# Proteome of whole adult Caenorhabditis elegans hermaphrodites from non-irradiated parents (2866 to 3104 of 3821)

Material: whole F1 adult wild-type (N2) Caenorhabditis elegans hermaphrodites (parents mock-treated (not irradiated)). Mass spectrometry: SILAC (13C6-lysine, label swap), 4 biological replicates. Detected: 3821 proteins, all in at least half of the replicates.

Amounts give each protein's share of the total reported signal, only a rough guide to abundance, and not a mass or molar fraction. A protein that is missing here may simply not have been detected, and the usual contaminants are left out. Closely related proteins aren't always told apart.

Protein TAG-10, isoform b (tag-10): 8.9 ppm; E3 ubiquitin-protein ligase wwp-1 (wwp-1): 8.9 ppm; Uncharacterized protein F36G3.2 (F36G3.2): 8.8 ppm; Protein TAG-184 (tag-184): 8.8 ppm; Protein ACL-5, isoform b (acl-5): 8.8 ppm; Probable RNA methyltransferase Y17G7B.18 (Y17G7B.18): 8.8 ppm; Protein F33C8.4 (CELE_F33C8.4): 8.8 ppm; Protein C16C2.4 (C16C2.4): 8.8 ppm; ER membrane protein complex subunit 7 homolog (C35D10.1): 8.7 ppm; Protein T20D3.3, isoform c (CELE_T20D3.3): 8.7 ppm; Protein D2030.3 (CELE_D2030.3): 8.7 ppm.
Protein ZK899.2 (CELE_ZK899.2): 8.7 ppm; Protein SCAV-3 (scav-3): 8.7 ppm; Uncharacterized protein T09A5.5 (T09A5.5): 8.7 ppm; Nuclear RNA export factor 1 (nxf-1): 8.7 ppm; Uncharacterized protein ZC262.2 (ZC262.2): 8.7 ppm; Protein NOAH-1, isoform a (noah-1): 8.7 ppm; Protein F58F9.3, isoform a (CELE_F58F9.3): 8.7 ppm; Protein kup-1 (kup-1): 8.7 ppm; Protein Y71H2B.2 (CELE_Y71H2B.2): 8.7 ppm; Protein LLC1.2, isoform c (CELE_LLC1.2): 8.7 ppm; Protein K01A2.5 (CELE_K01A2.5): 8.6 ppm.
Protein PPK-1 (ppk-1): 8.6 ppm; Protein Y47G6A.19, isoform b (CELE_Y47G6A.19): 8.6 ppm; Protein C23H3.2, isoform a (C23H3.2): 8.6 ppm; Protein F07F6.8 (CELE_F07F6.8): 8.6 ppm; Peroxidasin homolog pxn-1 (pxn-1): 8.5 ppm; Protein SMR-1, isoform a (smr-1): 8.5 ppm; Protein T21D12.12 (CELE_T21D12.12): 8.5 ppm; Protein F53F8.5 (CELE_F53F8.5): 8.5 ppm; Ubiquinone biosynthesis monooxygenase COQ6, mitochondrial (coq-6): 8.5 ppm; Protein K07A12.1 (CELE_K07A12.1): 8.5 ppm; Thioredoxin-related transmembrane protein 2 homolog (C35D10.10): 8.5 ppm.
Protein TAG-267 (tag-267): 8.5 ppm; Protein HSP-12.3 (hsp-12.3): 8.4 ppm; Protein F19F10.3 (CELE_F19F10.3): 8.4 ppm; Protein C33A12.4 (C33A12.4): 8.4 ppm; Protein W09D6.4 (CELE_W09D6.4): 8.4 ppm; Auxilin (dnj-25): 8.4 ppm; Protein ZK742.4 (CELE_ZK742.4): 8.4 ppm; Protein RAB-14 (rab-14): 8.4 ppm; Protein SET-29 (set-29): 8.4 ppm; Exonuclease III homolog (exo-3): 8.4 ppm; Protein CTG-2, isoform b (ctg-2): 8.3 ppm.
Thioredoxin (trx-4): 8.3 ppm; Protein CGR-1 (cgr-1): 8.3 ppm; Protein STAU-1 (stau-1): 8.3 ppm; WW domain-containing protein ZK1098.1 (prp-40): 8.3 ppm; Caveolin-1 (cav-1): 8.3 ppm; Putative glucosylceramidase 4 (gba-4): 8.3 ppm; Protein VPS-36 (vps-36): 8.2 ppm; Protein SWAN-1 (swan-1): 8.2 ppm; Protein T03F7.7, isoform a (CELE_T03F7.7): 8.2 ppm; Protein Y38A10A.7 (CELE_Y38A10A.7): 8.2 ppm; Protein C33A12.3, isoform a (C33A12.3): 8.2 ppm.
Protein R05D7.4 (CELE_R05D7.4): 8.2 ppm; Paxillin homolog 1 (pxl-1): 8.2 ppm; NADPH:adrenodoxin oxidoreductase, mitochondrial (CELE_Y62E10A.6): 8.1 ppm; Protein PTR-23 (ptr-23): 8.1 ppm; Protein HAF-3 (haf-3): 8.1 ppm; Protein NUO-3, isoform a (nuo-3): 8.1 ppm; Alpha-(1,3)-fucosyltransferase fut-3 (fut-3): 8.1 ppm; Uncharacterized protein F54D1.6 (F54D1.6): 8.1 ppm; Transthyretin-like protein 5 (ttr-5): 8.1 ppm; Protein C37H5.13, isoform a (C37H5.13): 8.1 ppm; Enhancer of rudimentary homolog 2 (erh-2): 8 ppm.
Probable FAD synthase (flad-1): 8 ppm; Protein RPB-7 (rpb-7): 8 ppm; Protein T09A5.15 (CELE_T09A5.15): 8 ppm; Kinesin-like protein (klp-7): 8 ppm; Protein F55C10.5 (CELE_F55C10.5): 8 ppm; Major sperm protein (CELE_F53B6.4): 8 ppm; Chromo domain-containing protein cec-3 (cec-3): 8 ppm; Protein EKL-6 (ekl-6): 8 ppm; Protein HRPF-1, isoform a (hrpf-1): 7.9 ppm; Cyclin-dependent kinase 12 (cdk-12): 7.9 ppm; Protein RMD-6 (rmd-6): 7.9 ppm.
Kinesin-like protein (klp-18): 7.9 ppm; Protein Y105E8A.2 (CELE_Y105E8A.2): 7.9 ppm; Protein C15H9.4 (C15H9.4): 7.9 ppm; N-acyl-phosphatidylethanolamine-hydrolyzing phospholipase D 2 (nape-2/nape-1): 7.9 ppm; DNA-directed RNA polymerase II subunit rpb-9 (rpb-9): 7.9 ppm; Protein F07C3.2 (CELE_F07C3.2): 7.9 ppm; Protein F42A10.7 (CELE_F42A10.7): 7.8 ppm; Protein NPP-3 (npp-3): 7.8 ppm; Uncharacterized kinase-like protein D1044.1 (D1044.1): 7.8 ppm; Vacuolar protein sorting-associated protein 11 homolog (vps-11): 7.8 ppm; Protein HGRS-1 (hgrs-1): 7.8 ppm.
Protein B0205.8 (B0205.8): 7.8 ppm; Endoprotease bli-4 (bli-4): 7.7 ppm; Protein PPFR-2 (ppfr-2): 7.7 ppm; BRCA1-associated protein homolog 2 (brap-2): 7.7 ppm; Hexosaminidase (hex-2): 7.6 ppm; Protein DOD-18 (dod-18): 7.6 ppm; Transducer of Cdc42-dependent actin assembly protein 1 homolog (toca-1): 7.6 ppm; Protein Y111B2A.3 (CELE_Y111B2A.3): 7.6 ppm; N-acetylglucosamine-6-phosphate deacetylase (F59B2.3): 7.6 ppm; Protein M60.2 (CELE_M60.2): 7.5 ppm; Protein Y65B4A.1 (CELE_Y65B4A.1): 7.5 ppm.
Protein COMT-4 (comt-4): 7.5 ppm; Tyrosine-protein phosphatase non-receptor type ptp-2 (ptp-2): 7.5 ppm; Protein ITX-1, isoform e (itx-1): 7.4 ppm; Peptidyl-prolyl cis-trans isomerase sig-7 (sig-7): 7.4 ppm; Anillin-like protein 2 (ani-2): 7.4 ppm; UDP-N-acetylglucosamine--peptide N-acetylglucosaminyltransferase (ogt-1): 7.4 ppm; Anillin-like protein 1 (ani-1): 7.4 ppm; Protein SWSN-9, isoform b (swsn-9): 7.3 ppm; Ribosome-recycling factor, mitochondrial (mrrf-1): 7.3 ppm; Protein M05B5.4 (CELE_M05B5.4): 7.3 ppm; Protein Y40D12A.2 (CELE_Y40D12A.2): 7.3 ppm.
Protein C50F4.16 (C50F4.16): 7.3 ppm; LDL receptor repeat-containing protein egg-2 (egg-2): 7.3 ppm; Protein F25B4.7 (CELE_F25B4.7): 7.3 ppm; Transcription factor unc-37 (unc-37): 7.3 ppm; Protein PTR-24, isoform a (ptr-24): 7.3 ppm; Protein K09A9.6, isoform a (CELE_K09A9.6): 7.3 ppm; Protein CLEC-209 (clec-209): 7.3 ppm; Protein FDPS-1 (fdps-1): 7.3 ppm; Protein C44E4.1, isoform a (C44E4.1): 7.3 ppm; Protein sumv-2 (sumv-2): 7.2 ppm; Ras-related protein Rab-3 (rab-3): 7.2 ppm.
Trehalase (tre-3): 7.2 ppm; Protein EVL-14 (evl-14): 7.2 ppm; Dihydropyrimidinase 1 (dhp-1): 7.2 ppm; Leucyl-tRNA synthetase (Mitochondrial) (lrs-2): 7.2 ppm; Lipase lipl-5 (lipl-5): 7.2 ppm; Protein F57B10.9 (CELE_F57B10.9): 7.2 ppm; Protein C56C10.10 (C56C10.10): 7.2 ppm; Protein Y54E2A.4, isoform a (CELE_Y54E2A.4): 7.1 ppm; Putative fatty acid elongase 3 (elo-3): 7.1 ppm; Lariat debranching enzyme (dbr-1): 7.1 ppm; Kinesin-like protein (bmk-1): 7.1 ppm.
Protein GUT-2, isoform a (gut-2): 7.1 ppm; Protein-tyrosine sulfotransferase A (tpst-1): 7.1 ppm; Protein BMY-1 (bmy-1): 7.1 ppm; Protein R02F2.7 (CELE_R02F2.7): 7.1 ppm; Protein FAR-5, isoform a (far-5): 7.1 ppm; Protein KLO-1 (klo-1): 7.1 ppm; Protein clpf-1 (clpf-1): 7 ppm; Queuine tRNA-ribosyltransferase accessory subunit 2 (tgt-2): 7 ppm; Protein Y73E7A.2 (CELE_Y73E7A.2): 7 ppm; Protein F32D8.5, isoform a (CELE_F32D8.5): 7 ppm; Protein GST-24 (gst-24): 7 ppm.
Sex muscle abnormal protein 5 (sem-5): 7 ppm; Protein ZK795.1 (CELE_ZK795.1): 7 ppm; Protein CYH-1 (cyh-1): 7 ppm; Protein F33A8.4 (CELE_F33A8.4): 7 ppm; Protein Y82E9BR.22 (CELE_Y82E9BR.22): 6.9 ppm; Protein PNK-1, isoform c (pnk-1): 6.9 ppm; Protein C23G10.8 (C23G10.8): 6.9 ppm; Smu-2 suppressor of mec-8 and unc-52 protein (smu-2): 6.9 ppm; Protein T11G6.8, isoform a (CELE_T11G6.8): 6.9 ppm; Protein Y69H2.7, isoform a (CELE_Y69H2.7): 6.9 ppm; Protein COX-17 (cox-17): 6.9 ppm.
Protein K07C5.3 (CELE_K07C5.3): 6.8 ppm; Tyrosine protein-kinase src-1 (src-1): 6.8 ppm; Protein TTR-30 (ttr-30): 6.8 ppm; Cytoplasmic tRNA 2-thiolation protein 1 (tut-1): 6.8 ppm; Serine/threonine-protein phosphatase 2A catalytic subunit (let-92): 6.8 ppm; Protein PGP-9 (pgp-9): 6.8 ppm; Protein Y48E1C.4, isoform a (CELE_Y48E1C.4): 6.8 ppm; Pre-rRNA-processing protein pro-1 (pro-1): 6.8 ppm; RNA-binding protein rnp-1 (rnp-1): 6.8 ppm; Protein Y87G2A.13 (CELE_Y87G2A.13): 6.8 ppm; Protein Y77E11A.7, isoform c (CELE_Y77E11A.7): 6.7 ppm.
Uncharacterized protein ZK1098.2 (ZK1098.2): 6.7 ppm; Pumilio domain-containing protein 5 (puf-5): 6.7 ppm; Protein F13C5.2 (CELE_F13C5.2): 6.7 ppm; Protein URI-1 (uri-1): 6.7 ppm; Histone-lysine N-methyltransferase set-26 (set-26/set-9): 6.6 ppm; Protein FAAH-3 (faah-3): 6.6 ppm; Protein C49C8.5 (C49C8.5): 6.6 ppm; Protein GST-43 (gst-43): 6.6 ppm; Protein MLCD-1, isoform a (mlcd-1): 6.6 ppm; Uncharacterized protein B0272.4 (B0272.4): 6.6 ppm; Protein CYP-34A9, isoform a (cyp-34a9): 6.6 ppm.
Protein R05D11.9 (CELE_R05D11.9): 6.6 ppm; Protein PQN-70, isoform a (pqn-70): 6.6 ppm; Protein T01E8.8 (CELE_T01E8.8): 6.5 ppm; WD repeat-containing protein wdr-5.1 (wdr-5.1): 6.5 ppm; Protein K11D12.13 (CELE_K11D12.13): 6.5 ppm; Protein BAS-1, isoform a (bas-1): 6.5 ppm; Putative steroid dehydrogenase 1 (stdh-1/stdh-2): 6.5 ppm; Protein NPP-23, isoform a (npp-23): 6.5 ppm; RING finger protein nhl-1 (nhl-1): 6.5 ppm; Protein Y55F3AM.3, isoform c (CELE_Y55F3AM.3): 6.5 ppm; Protein Y60A3A.7 (CELE_Y60A3A.7): 6.4 ppm.
Protein EXOS-4.2 (exos-4.2): 6.4 ppm; Protein Y49F6B.2 (CELE_Y49F6B.2): 6.4 ppm; Protein RFC-1, isoform a (rfc-1): 6.4 ppm; C3H1-type domain-containing protein (mex-1): 6.4 ppm; Calexcitin-1 (cex-1): 6.4 ppm; Protein C52B9.4 (C52B9.4): 6.4 ppm; Excretory canal abnormal exc-13 (exc-13): 6.4 ppm; Uncharacterized protein C18H9.6 (C18H9.6): 6.4 ppm; Protein F13H8.11 (CELE_F13H8.11): 6.3 ppm; JmjC domain-containing histone demethylation protein 1 (jhdm-1): 6.3 ppm; Protein ACL-3 (acl-3): 6.3 ppm.
2-(3-amino-3-carboxypropyl)histidine synthase subunit 1 (dph-1): 6.3 ppm; Conserved oligomeric Golgi complex subunit 2 (cogc-2): 6.3 ppm; Uncharacterized protein T19C3.3 (T19C3.3): 6.3 ppm; Zwei Ig domain protein zig-1 (zig-1): 6.3 ppm; Protein CYP-25A3 (cyp-25a3): 6.2 ppm; Chaperone ric-8 (ric-8): 6.2 ppm; Protein MRPL-40 (mrpl-40): 6.2 ppm; Protein CYP-35B2 (cyp-35b2): 6.2 ppm; Protein H40L08.1 (CELE_H40L08.1): 6.2 ppm; Protein RPB-3 (rpb-3): 6.2 ppm; Protein CHAF-2, isoform b (chaf-2): 6.2 ppm.
Protein F27C1.2, isoform a (CELE_F27C1.2): 6.2 ppm; Protein THOC-1 (thoc-1): 6.2 ppm; Dihydroxyacetone phosphate acyltransferase (acl-7): 6.2 ppm; Protein Y39B6A.3, isoform a (CELE_Y39B6A.3): 6.2 ppm; Tubulin beta-1 chain (mec-7): 6.1 ppm; Protein F13H8.3 (CELE_F13H8.3): 6.1 ppm; Protein MRPL-53 (mrpl-53): 6.1 ppm; Protein E01A2.5 (CELE_E01A2.5): 6.1 ppm; Probable phospholipid-transporting ATPase tat-5 (tat-5): 6.1 ppm; C-type lectin domain-containing protein 88 (clec-88): 6.1 ppm; Protein T20B3.1 (CELE_T20B3.1): 6.1 ppm.
Protein Y39B6A.42 (CELE_Y39B6A.42): 6.1 ppm; CID domain-containing protein 1 (cids-1): 6.1 ppm; Protein pad-1 (pad-1): 6.1 ppm; Protein M04C9.3, isoform b (CELE_M04C9.3): 6.1 ppm; Protein ZC204.12 (CELE_ZC204.12): 6 ppm; Cyclin-dependent kinase 11.1 (cdk-11.1): 6 ppm; Protein F43C9.2 (CELE_F43C9.2): 6 ppm; Transcription factor dcp-66 (dcp-66): 6 ppm; Protein F29A7.6 (F29A7.6): 6 ppm; Splicing factor 3B subunit 4 (sap-49): 6 ppm; Protein T24B8.2 (CELE_T24B8.2): 6 ppm.
Protein C24A3.4 (C24A3.4): 6 ppm; Nitric oxide synthase-interacting protein homolog (R05G6.4): 6 ppm; Nose resistant to fluoxetine protein 6 (nrf-6): 6 ppm; Protein C15F1.1 (C15F1.1): 6 ppm; Probable N-acetylgalactosaminyltransferase 7 (gly-7): 6 ppm; Ragulator complex protein LAMTOR2 homolog (lmtr-2): 5.9 ppm; Probable glycerol kinase (R11F4.1): 5.9 ppm; Protein PQN-80, isoform a (pqn-80): 5.9 ppm.